**Conserved protein, with weak BamHI domain (BT_1809) in Bacteroides thetaiotaomicron**

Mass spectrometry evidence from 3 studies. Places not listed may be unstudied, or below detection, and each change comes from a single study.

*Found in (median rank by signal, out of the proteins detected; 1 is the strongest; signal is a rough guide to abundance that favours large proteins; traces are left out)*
- cultured cells  no. 770 of 2000 (3 studies, 530 to 1400)
- cultured cells (Bacteroides thetaiotaomicron with Agathobacter rectalis)  no. 880 of 2000 (1 study)

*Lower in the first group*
- BT1221 (G6PDH) deletion vs wild type [whole cells of Bacteroides thetaiotaomicron VPI-5482]: 2x (n=6)